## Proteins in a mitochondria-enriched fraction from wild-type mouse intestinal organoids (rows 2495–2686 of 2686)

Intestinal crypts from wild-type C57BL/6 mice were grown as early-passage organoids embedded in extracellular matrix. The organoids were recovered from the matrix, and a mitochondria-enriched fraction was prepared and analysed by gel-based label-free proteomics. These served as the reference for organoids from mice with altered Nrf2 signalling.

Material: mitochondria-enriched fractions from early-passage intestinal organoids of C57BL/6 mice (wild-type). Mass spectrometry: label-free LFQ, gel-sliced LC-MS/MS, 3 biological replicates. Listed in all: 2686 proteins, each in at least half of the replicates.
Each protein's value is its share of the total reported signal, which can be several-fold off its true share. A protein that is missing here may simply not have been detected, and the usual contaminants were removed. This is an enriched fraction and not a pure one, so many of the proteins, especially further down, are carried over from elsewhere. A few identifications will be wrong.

Ppm1b (Protein phosphatase 1B): 13 ppm; Acat2 (Acetyl-CoA acetyltransferase, cytosolic): 13 ppm, detected in 2 of 3; Ncaph (Condensin complex subunit 2): 13 ppm; Tmem30a (Cell cycle control protein 50A): 12 ppm, detected in 2 of 3; Lactb (Serine beta-lactamase-like protein LACTB, mitochondrial): 12 ppm; Naaa (N-acylethanolamine-hydrolyzing acid amidase): 12 ppm, detected in 2 of 3; Tram1 (Translocating chain-associated membrane protein 1): 12 ppm, detected in 2 of 3; Avl9 (Late secretory pathway protein AVL9 homolog): 12 ppm, detected in 2 of 3; Tom1l1 (TOM1-like protein 1): 12 ppm; Mink1 (Misshapen-like kinase 1): 12 ppm, detected in 2 of 3; Bpnt2 (Golgi-resident adenosine 3',5'-bisphosphate 3'-phosphatase): 12 ppm, detected in 2 of 3; Slc30a5 (Proton-coupled zinc antiporter SLC30A5): 12 ppm, detected in 2 of 3; Uqcc1 (Ubiquinol-cytochrome c reductase complex assembly factor 1): 12 ppm, detected in 2 of 3; Pdxk (Pyridoxal kinase): 12 ppm; Prkag2 (5'-AMP-activated protein kinase subunit gamma-2): 12 ppm, detected in 2 of 3; Sf1 (Splicing factor 1): 12 ppm, detected in 2 of 3; Lypla2 (Acyl-protein thioesterase 2): 12 ppm, detected in 2 of 3; Lratd2 (LRAT domain-containing 1): 12 ppm, detected in 2 of 3; Atxn10 (Ataxin-10): 12 ppm; Amfr (E3 ubiquitin-protein ligase AMFR): 12 ppm; Cpsf3 (Cleavage and polyadenylation specificity factor subunit 3): 12 ppm, detected in 2 of 3; Mrps10 (Small ribosomal subunit protein uS10m): 12 ppm, detected in 2 of 3; Eepd1 (Endonuclease/exonuclease/phosphatase family domain-containing protein 1): 12 ppm, detected in 2 of 3; Flad1 (FAD synthase): 12 ppm, detected in 2 of 3; Lcp1 (Plastin-2): 12 ppm, detected in 2 of 3; Ppp6c (Serine/threonine-protein phosphatase 6 catalytic subunit): 12 ppm, detected in 2 of 3; Smarcc2 (SWI/SNF complex subunit SMARCC2): 12 ppm, detected in 2 of 3; Lmf1 (Lipase maturation factor 1): 12 ppm, detected in 2 of 3; Ank3 (Ankyrin-3): 12 ppm, detected in 2 of 3; Septin8 (Septin-8): 12 ppm, detected in 2 of 3.
Tmem97 (Sigma intracellular receptor 2): 12 ppm; Snf8 (Vacuolar-sorting protein SNF8): 12 ppm, detected in 2 of 3; Isyna1 (Inositol-3-phosphate synthase 1): 12 ppm, detected in 2 of 3; Arrb1 (Beta-arrestin-1): 12 ppm, detected in 2 of 3; Gadd45gip1 (Large ribosomal subunit protein mL64): 12 ppm, detected in 2 of 3; Abcg8 (ATP-binding cassette sub-family G member 8): 12 ppm; Mrpl17 (Large ribosomal subunit protein bL17m): 12 ppm; Tut7 (Terminal uridylyltransferase 7): 12 ppm, detected in 2 of 3; Tprn (Taperin): 12 ppm, detected in 2 of 3; Smad2 (Mothers against decapentaplegic homolog 2): 12 ppm, detected in 2 of 3; Pex12 (Peroxisome assembly protein 12): 11 ppm, detected in 2 of 3; Ostf1 (Osteoclast-stimulating factor 1): 11 ppm, detected in 2 of 3; Csrp2 (Cysteine and glycine-rich protein 2): 11 ppm, detected in 2 of 3; Atic (Bifunctional purine biosynthesis protein ATIC): 11 ppm, detected in 2 of 3; Adck1 (AarF domain-containing protein kinase 1): 11 ppm; Got1 (Aspartate aminotransferase, cytoplasmic): 11 ppm, detected in 2 of 3; Uap1 (UDP-N-acetylhexosamine pyrophosphorylase): 11 ppm, detected in 2 of 3; Sec11c (Signal peptidase complex catalytic subunit SEC11C): 11 ppm, detected in 2 of 3; Vkorc1l1 (Vitamin K epoxide reductase complex subunit 1-like protein 1): 11 ppm; Kdm1a (Lysine-specific histone demethylase 1A): 11 ppm, detected in 2 of 3; Sort1 (Sortilin): 11 ppm, detected in 2 of 3; Dtymk (Thymidylate kinase): 11 ppm, detected in 2 of 3; Ctbp2 (C-terminal-binding protein 2): 11 ppm, detected in 2 of 3; Pfkfb4 (6-phosphofructo-2-kinase/fructose-2,6-bisphosphatase 4): 11 ppm, detected in 2 of 3; Cyfip2 (Cytoplasmic FMR1-interacting protein 2): 11 ppm, detected in 2 of 3; Ube2g1 (Ubiquitin-conjugating enzyme E2 G1): 11 ppm; Mark3/Mark1 (MAP/microtubule affinity-regulating kinase 3): 11 ppm, detected in 2 of 3; Srsf2 (Serine/arginine-rich splicing factor 2): 11 ppm, detected in 2 of 3; Agmat (Guanidino acid hydrolase, mitochondrial): 11 ppm, detected in 2 of 3; Nob1 (RNA-binding protein NOB1): 11 ppm, detected in 2 of 3.
Stx3 (Syntaxin-3): 11 ppm; Foxred1 (FAD-dependent oxidoreductase domain-containing protein 1): 11 ppm; Acy1 (Aminoacylase-1): 11 ppm, detected in 2 of 3; Dhx29 (ATP-dependent RNA helicase DHX29): 11 ppm, detected in 2 of 3; Rasa1 (RAS p21 protein activator 1): 11 ppm, detected in 2 of 3; Slc26a2 (Sulfate transporter): 11 ppm; Parva (Alpha-parvin): 11 ppm, detected in 2 of 3; Acsf2 (Medium-chain acyl-CoA ligase ACSF2, mitochondrial): 11 ppm; Nedd8 (Ubiquitin-like protein NEDD8): 11 ppm, detected in 2 of 3; Nup160 (Nuclear pore complex protein Nup160): 11 ppm, detected in 2 of 3; Mars2 (Methionine--tRNA ligase, mitochondrial): 11 ppm; Cyp4b1 (Cytochrome P450 4B1): 11 ppm, detected in 2 of 3; Mrpl18 (Large ribosomal subunit protein uL18m): 10 ppm, detected in 2 of 3; Pdzd8 (PDZ domain-containing protein 8): 10 ppm, detected in 2 of 3; Itfg1 (T-cell immunomodulatory protein): 10 ppm, detected in 2 of 3; Cda (Cytidine deaminase): 10 ppm, detected in 2 of 3; Prc1 (Protein regulator of cytokinesis 1): 10 ppm, detected in 2 of 3; Zpr1 (Zinc finger protein ZPR1): 10 ppm, detected in 2 of 3; Psph (Phosphoserine phosphatase): 10 ppm, detected in 2 of 3; Sumo1 (Small ubiquitin-related modifier 1): 10 ppm, detected in 2 of 3; Tmed2 (Transmembrane emp24 domain-containing protein 2): 10 ppm, detected in 2 of 3; Nub1 (NEDD8 ultimate buster 1): 10 ppm; Hsdl1 (Inactive hydroxysteroid dehydrogenase-like protein 1): 10 ppm; Timm10b (Mitochondrial import inner membrane translocase subunit Tim10 B): 10 ppm; Fdxr (NADPH:adrenodoxin oxidoreductase, mitochondrial): 10 ppm, detected in 2 of 3; Luzp1 (Leucine zipper protein 1): 10 ppm, detected in 2 of 3; Trappc12 (Trafficking protein particle complex subunit 12): 10 ppm, detected in 2 of 3; Kiaa2013 (Uncharacterized protein KIAA2013): 10 ppm, detected in 2 of 3; Ntmt1 (N-terminal Xaa-Pro-Lys N-methyltransferase 1): 9.9 ppm, detected in 2 of 3; Stub1 (E3 ubiquitin-protein ligase CHIP): 9.9 ppm, detected in 2 of 3.
Entpd7 (Ectonucleoside triphosphate diphosphohydrolase 7): 9.9 ppm, detected in 2 of 3; Mrpl51 (Large ribosomal subunit protein mL51): 9.8 ppm, detected in 2 of 3; Efnb2 (Ephrin-B2): 9.8 ppm, detected in 2 of 3; Golt1b (Vesicle transport protein GOT1B): 9.8 ppm; Osbpl9 (Oxysterol-binding protein-related protein 9): 9.8 ppm, detected in 2 of 3; Nanp (N-acylneuraminate-9-phosphatase): 9.7 ppm; Stard5 (StAR-related lipid transfer protein 5): 9.7 ppm; Mgat2 (Alpha-1,6-mannosyl-glycoprotein 2-beta-N-acetylglucosaminyltransferase): 9.7 ppm, detected in 2 of 3; Nup35 (Nucleoporin NUP35): 9.6 ppm, detected in 2 of 3; Smpdl3b (Acid sphingomyelinase-like phosphodiesterase 3b): 9.6 ppm, detected in 2 of 3; Eloc (Elongin-C): 9.5 ppm, detected in 2 of 3; Dag1 (Dystroglycan 1): 9.5 ppm, detected in 2 of 3; Hsdl2 (Hydroxysteroid dehydrogenase-like protein 2): 9.4 ppm, detected in 2 of 3; Soat1 (Sterol O-acyltransferase 1): 9.4 ppm, detected in 2 of 3; Bcl2l14 (Apoptosis facilitator Bcl-2-like protein 14): 9.4 ppm, detected in 2 of 3; Nfs1 (Cysteine desulfurase): 9.3 ppm, detected in 2 of 3; Sccpdh (Saccharopine dehydrogenase-like oxidoreductase): 9.3 ppm, detected in 2 of 3; Pxk (PX domain-containing protein kinase-like protein): 9.2 ppm, detected in 2 of 3; Nln (Neurolysin, mitochondrial): 9.2 ppm, detected in 2 of 3; Tap1 (Antigen peptide transporter 1): 9.2 ppm, detected in 2 of 3; Limk2 (LIM domain kinase 2): 9.1 ppm, detected in 2 of 3; Kif4 (Chromosome-associated kinesin KIF4): 9.1 ppm, detected in 2 of 3; Golga3 (Golgin subfamily A member 3): 9.1 ppm, detected in 2 of 3; Bop1 (Ribosome biogenesis protein BOP1): 9 ppm, detected in 2 of 3; Dazap1 (DAZ-associated protein 1): 9 ppm, detected in 2 of 3; Cyp3a11 (Cytochrome P450 3A11): 8.8 ppm, detected in 2 of 3; Prmt1 (Protein arginine N-methyltransferase 1): 8.7 ppm, detected in 2 of 3; Galnt12 (Polypeptide N-acetylgalactosaminyltransferase 12): 8.7 ppm, detected in 2 of 3; Ipo8 (Importin-8): 8.7 ppm, detected in 2 of 3; Trim32 (E3 ubiquitin-protein ligase TRIM32): 8.6 ppm, detected in 2 of 3.
Clasp1 (CLIP-associating protein 1): 8.6 ppm, detected in 2 of 3; Gnpnat1 (Glucosamine 6-phosphate N-acetyltransferase): 8.6 ppm, detected in 2 of 3; Pdp2 ([Pyruvate dehydrogenase [acetyl-transferring]]-phosphatase 2, mitochondrial): 8.6 ppm, detected in 2 of 3; Mrps17 (Small ribosomal subunit protein uS17m): 8.5 ppm, detected in 2 of 3; Fen1 (Flap endonuclease 1): 8.5 ppm, detected in 2 of 3; Cops5 (COP9 signalosome complex subunit 5): 8.5 ppm, detected in 2 of 3; Tsr1 (Pre-rRNA-processing protein TSR1 homolog): 8.3 ppm, detected in 2 of 3; Cars1 (Cysteine--tRNA ligase, cytoplasmic): 8.2 ppm, detected in 2 of 3; Commd9 (COMM domain-containing protein 9): 8.2 ppm; Mpst (3-mercaptopyruvate sulfurtransferase): 8.1 ppm; Apex1 (DNA repair nuclease/redox regulator APEX1): 8.1 ppm, detected in 2 of 3; Hras (GTPase HRas): 8.1 ppm, detected in 2 of 3; Casp3 (Caspase-3): 7.9 ppm; Irgq (Immunity-related GTPase family Q protein): 7.9 ppm, detected in 2 of 3; Tmppe (Transmembrane protein with metallophosphoesterase domain): 7.9 ppm, detected in 2 of 3; Srm (Spermidine synthase): 7.8 ppm, detected in 2 of 3; Rbx1 (E3 ubiquitin-protein ligase RBX1): 7.8 ppm, detected in 2 of 3; Ptprg (Receptor-type tyrosine-protein phosphatase gamma): 7.7 ppm, detected in 2 of 3; Mrpl57 (Large ribosomal subunit protein mL63): 7.7 ppm, detected in 2 of 3; Tmem186 (Transmembrane protein 186): 7.7 ppm, detected in 2 of 3; Clip2 (CAP-Gly domain-containing linker protein 2): 7.7 ppm, detected in 2 of 3; Nadsyn1 (Glutamine-dependent NAD(+) synthetase): 7.6 ppm; Hnrnpr (Heterogeneous nuclear ribonucleoprotein R): 7.4 ppm, detected in 2 of 3; Brk1 (Protein BRICK1): 7.4 ppm, detected in 2 of 3; Mapk8 (Mitogen-activated protein kinase 8): 7.4 ppm, detected in 2 of 3; Arhgef10l (Rho guanine nucleotide exchange factor 10-like protein): 7.4 ppm, detected in 2 of 3; Ndufaf3 (NADH dehydrogenase [ubiquinone] 1 alpha subcomplex assembly factor 3): 7.4 ppm, detected in 2 of 3; Heatr5a (HEAT repeat-containing protein 5A): 7.3 ppm, detected in 2 of 3; Pals2 (Protein PALS2): 7.2 ppm, detected in 2 of 3; Strn4 (Striatin-4): 7.2 ppm, detected in 2 of 3.
Tns3 (Tensin-3): 7.2 ppm, detected in 2 of 3; Rint1 (RAD50-interacting protein 1): 7.2 ppm, detected in 2 of 3; Dhrs3 (Short-chain dehydrogenase/reductase 3): 7.1 ppm, detected in 2 of 3; Vars2 (Valine--tRNA ligase, mitochondrial): 7.1 ppm, detected in 2 of 3; Alg11 (GDP-Man:Man(3)GlcNAc(2)-PP-Dol alpha-1,2-mannosyltransferase): 7.1 ppm, detected in 2 of 3; Focad (Focadhesin): 7 ppm, detected in 2 of 3; Rigi (Antiviral innate immune response receptor RIG-I): 7 ppm, detected in 2 of 3; Atg4b (Cysteine protease ATG4B): 7 ppm, detected in 2 of 3; Eif4e2 (Eukaryotic translation initiation factor 4E type 2): 7 ppm, detected in 2 of 3; Txndc17 (Thioredoxin domain-containing protein 17): 6.9 ppm; Rab4b (Ras-related protein Rab-4B): 6.7 ppm, detected in 2 of 3; Rabl6 (Rab-like protein 6): 6.7 ppm, detected in 2 of 3; Tut1 (Speckle targeted PIP5K1A-regulated poly(A) polymerase): 6.6 ppm, detected in 2 of 3; Creg1 (Protein CREG1): 6.6 ppm, detected in 2 of 3; Uprt (Uracil phosphoribosyltransferase homolog): 6.6 ppm, detected in 2 of 3; Map1s (Microtubule-associated protein 1S): 6.4 ppm, detected in 2 of 3; Stk25 (Serine/threonine-protein kinase 25): 6.4 ppm, detected in 2 of 3; Nmi (N-myc-interactor): 6.4 ppm, detected in 2 of 3; Dctn3 (Dynactin subunit 3): 6.4 ppm, detected in 2 of 3; Ubac2 (Ubiquitin-associated domain-containing protein 2): 6.3 ppm, detected in 2 of 3; Ctu2 (Cytoplasmic tRNA 2-thiolation protein 2): 6.3 ppm, detected in 2 of 3; Syvn1 (E3 ubiquitin-protein ligase synoviolin): 6.3 ppm, detected in 2 of 3; Sec16b (Protein transport protein Sec16B): 6.2 ppm, detected in 2 of 3; Tspan7 (Tetraspanin-7): 6.1 ppm, detected in 2 of 3; Hectd4 (HECT domain E3 ubiquitin protein ligase 4): 6 ppm, detected in 2 of 3; Dnajc5 (DnaJ homolog subfamily C member 5): 6 ppm, detected in 2 of 3; Ccz1 (Vacuolar fusion protein CCZ1 homolog): 5.9 ppm, detected in 2 of 3; Gpc4 (Glypican-4): 5.9 ppm, detected in 2 of 3; Sema4g (Semaphorin-4G): 5.7 ppm, detected in 2 of 3; Tmem59 (Transmembrane protein 59): 5.6 ppm, detected in 2 of 3.
Uevld (Ubiquitin-conjugating enzyme E2 variant 3): 5.5 ppm, detected in 2 of 3; Nkiras2 (NF-kappa-B inhibitor-interacting Ras-like protein 2): 5.5 ppm, detected in 2 of 3; Pccb (Propionyl-CoA carboxylase beta chain, mitochondrial): 5.5 ppm, detected in 2 of 3; Pank3/Pank1 (Pantothenate kinase 3): 5 ppm, detected in 2 of 3; Aldh5a1 (Succinate-semialdehyde dehydrogenase, mitochondrial): 5 ppm, detected in 2 of 3; Washc1 (WASH complex subunit 1): 4.6 ppm, detected in 2 of 3; Rnf128 (E3 ubiquitin-protein ligase RNF128): 4.6 ppm, detected in 2 of 3; Usp8 (Ubiquitin carboxyl-terminal hydrolase 8): 4.5 ppm, detected in 2 of 3; Zdhhc21 (Palmitoyltransferase ZDHHC21): 4 ppm, detected in 2 of 3; Rmc1 (Regulator of MON1-CCZ1 complex): 4 ppm, detected in 2 of 3; Commd3 (COMM domain-containing protein 3): 3.7 ppm, detected in 2 of 3; Ivd (Isovaleryl-CoA dehydrogenase, mitochondrial): 2.7 ppm, detected in 2 of 3.